Uncharacterized protein (CPEB2) in Gallus gallus

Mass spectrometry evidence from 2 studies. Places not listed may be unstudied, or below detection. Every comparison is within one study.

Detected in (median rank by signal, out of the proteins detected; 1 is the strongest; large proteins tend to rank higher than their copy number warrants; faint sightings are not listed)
• brain  no. 3300 of 6300 (1 study)

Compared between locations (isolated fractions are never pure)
• Gallus gallus embryo cells; migrasomes (collagen) vs cell body: 3.1-fold lower (n=3)
• Gallus gallus embryo cells; migrasomes (trypsin) vs cell body: 2.9-fold lower (n=2)